Ube3b – Ubiquitin-protein ligase E3B in Mus musculus

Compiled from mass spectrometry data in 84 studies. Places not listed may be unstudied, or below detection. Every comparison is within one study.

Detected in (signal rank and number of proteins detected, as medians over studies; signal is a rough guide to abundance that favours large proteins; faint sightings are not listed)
* primary neurons	#3400 of 9200 (1 study)
* heart	#2700 of 4900 (4 studies, 780 to 3800)
* cytotoxic T cells	#3100 of 6600 (1 study)
* hippocampal neurons	#3500 of 7300 (2 studies, 2800 to 4100)
* quadriceps muscle	#2600 of 4000 (1 study)
* striatum	#3500 of 7200 (4 studies, 2900 to 4300)
* heart left ventricle	#3000 of 5000 (1 study)
* podocytes	#3600 of 7400 (1 study)
* cerebellum	#3700 of 6700 (4 studies, 1800 to 4800)
* thalamus	#4300 of 8800 (1 study)
* brain	#3800 of 6900 (16 studies, middle half 3400 to 4100)
* embryonic fibroblasts	#3800 of 6400 (2 studies, 1700 to 5900)
* prefrontal cortex	#3500 of 5500 (2 studies, 3300 to 3800)
* midbrain	#3400 of 5100 (1 study)
* activated B cells	#4300 of 7800 (2 studies, 4000 to 4500)
* NIH-3T3 cells	#4000 of 6800 (1 study)
* hippocampus	#3900 of 6600 (10 studies, middle half 3200 to 4200)
* cardiomyocytes	#3800 of 5800 (2 studies, 3500 to 4000)
* CD8+ T cells	#4100 of 6700 (3 studies, 630 to 4700)
* sciatic nerve	#4100 of 6800 (2 studies, 3400 to 4700)
* glomeruli	#5000 of 9700 (1 study)
* brain endothelial cells	#3900 of 5500 (1 study)
* cerebral cortex	#4400 of 7100 (4 studies, 4000 to 4900)
* hypothalamus	#4100 of 6000 (1 study)
* dorsal root ganglion	#4700 of 7900 (3 studies, 3600 to 6000)
* B cells	#4600 of 7500 (1 study)
* brown adipose tissue	#4400 of 6600 (2 studies, 3200 to 5500)
* colon epithelial cells	#4800 of 7700 (1 study)
* lung	#5100 of 8800 (4 studies, 3700 to 5700)
* testis	#4800 of 7800 (2 studies, 4000 to 5600)
* kidney	#5700 of 11000 (1 study)
* spinal cord macrophages	#5100 of 8400 (1 study)
* stomach	#4700 of 7100 (1 study)
* subcutaneous adipose tissue	#5200 of 8700 (1 study)
* cortical neurons	#5200 of 8600 (1 study)
* round spermatids	#4700 of 7000 (1 study)
* spinal cord	#4800 of 6900 (1 study)
* visceral adipose tissue	#5400 of 8700 (1 study)
* microglia	#5100 of 7400 (1 study)
* liver	#5600 of 8600 (3 studies, 5400 to 6000)

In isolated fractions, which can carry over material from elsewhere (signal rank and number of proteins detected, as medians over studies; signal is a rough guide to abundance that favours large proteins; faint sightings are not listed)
* brain, membranes	#990 of 3900 (1 study)

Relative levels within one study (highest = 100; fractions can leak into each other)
* sciatic nerve 100, dorsal root ganglion 56, dorsal spinal cord 45, paw skin 24

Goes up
* cultured primary mouse mast cells; IgE and IL-4 vs untreated: 1.7-fold (n=4)
* cultured primary mouse mast cells; IgE and IL-33 vs untreated: 1.6-fold (n=4)
* cultured primary mouse mast cells; IgE, IL-4 and IL-33 vs untreated: 1.6-fold (n=4)

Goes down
* B cells purified from lymph nodes of adult C57BL/6 mice; anti-CD40 + IL-4 (40 h) vs naive: 1.7-fold (n=3)
* B cells purified from lymph nodes of adult C57BL/6 mice; anti-IgM + anti-CD40 + IL-4 (40 h) vs naive: 2.1-fold (n=3)
* mouse C3H10T1/2 cells; Acly shRNA knockdown vs control: 1.7-fold (n=3)
* EpCAM+ colonic epithelial cells sorted from distal colon of C57BL/6 mice; wild-type C. rodentium-attached cells (6 dpi) vs uninfected: 1.5-fold (n=3)
* EpCAM+ colonic epithelial cells sorted from distal colon of C57BL/6 mice; CRM12 C. rodentium-attached cells (6 dpi) vs uninfected: 1.5-fold (n=3)
* corpus callosum of mice; lysolecithin lesion at 7 dpi vs no injection: 1.5-fold (n=4)
* in vitro activated cytotoxic T lymphocytes from mouse, maintained in IL-2; Usp30 knockout vs wild type, IL-2 maintained: 2.5-fold (n=4)
* in vitro activated cytotoxic T lymphocytes from mouse, maintained in IL-2; Usp30 knockout vs wild type, both restimulated with anti-CD3 for 4.5 h: 2.7-fold (n=4)
* in vitro activated cytotoxic T lymphocytes from mouse, maintained in IL-2; Usp30 knockout vs wild type, both restimulated with anti-CD3 for 4.5 h plus cycloheximide: 3-fold (n=4)
* heart tissue of mice; heterozygous Chchd10 mutant knock-in vs wild type: 1.3-fold (n=4)
* allograft tumors of mouse melanoma cells grown in C57BL/6 mice; Ndufs4 knockout vs non-targeting control: 1.5-fold (n=4)

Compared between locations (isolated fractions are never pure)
* Mus musculus; isolated brain endothelial cells vs full brain tissue: 2.4-fold lower (n=4)
* Mus musculus; kidney vs brain: 1.6-fold lower (n=2)
* Mus musculus; liver vs brain: 1.5-fold lower (n=2)

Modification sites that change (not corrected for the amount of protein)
* S420 phosphorylation (Q9ES34): mouse 3T3-L1 adipocytes differentiated in culture; insulin (100 nM, 10 min) vs no insulin, in control cells: 2.5-fold higher (n=6)
* S420 phosphorylation (Q9ES34): mouse 3T3-L1 adipocytes differentiated in culture; insulin (100 nM, 10 min) vs no insulin, in dexamethasone-treated cells: 2.1-fold higher (n=4)
* S420 phosphorylation (Q9ES34): mouse 3T3-L1 adipocytes differentiated in culture; insulin (100 nM, 10 min) vs no insulin, in MPQ-treated cells: 2.1-fold higher (n=4)
* S420 phosphorylation (Q9ES34): mouse 3T3-L1 adipocytes differentiated in culture; insulin (100 nM, 10 min) vs no insulin, in antimycin A-treated cells: 2.1-fold higher (n=4); this study has 2 more such comparisons
* S421 phosphorylation (Q9ES34): 3T3-L1 adipocytes differentiated in culture from fibroblasts; insulin stimulation vs no insulin, both untreated: 2.2-fold higher (n=4)